Title: Glo-3A, Globulin-3A, Triticum aestivum

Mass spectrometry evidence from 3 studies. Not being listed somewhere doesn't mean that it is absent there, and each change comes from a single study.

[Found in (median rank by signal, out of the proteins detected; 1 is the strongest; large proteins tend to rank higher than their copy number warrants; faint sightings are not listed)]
sourdough (microbial community with Triticum aestivum): #13 of 2500 (1 study)
sourdough bread (microbial community with Triticum aestivum): #14 of 1800 (1 study)
wheat flour: #18 of 1900 (1 study)
yeast bread (Triticum aestivum with Saccharomyces cerevisiae): #19 of 1400 (1 study)
aleurone: #220 of 810 (1 study)
endosperm transfer cells: #480 of 900 (1 study)

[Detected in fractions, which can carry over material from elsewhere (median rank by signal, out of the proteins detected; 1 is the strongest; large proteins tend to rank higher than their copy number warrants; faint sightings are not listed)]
grain flour, salt-soluble albumin and globulin extract: #8 of 180 (1 study)